Canis lupus WASF2 – Wiskott-Aldrich syndrome protein family member

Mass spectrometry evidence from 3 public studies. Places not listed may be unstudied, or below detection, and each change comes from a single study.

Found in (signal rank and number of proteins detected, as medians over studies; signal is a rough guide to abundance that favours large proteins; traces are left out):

- mammary tumor — rank 1100 of 2000 (1 study)
- endothelial colony-forming cells — rank 2800 of 7200 (1 study)

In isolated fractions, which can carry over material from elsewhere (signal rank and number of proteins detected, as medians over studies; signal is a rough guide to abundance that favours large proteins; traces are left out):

- dog uterine stromal cells, extracellular vesicles — rank 52 of 2200 (1 study)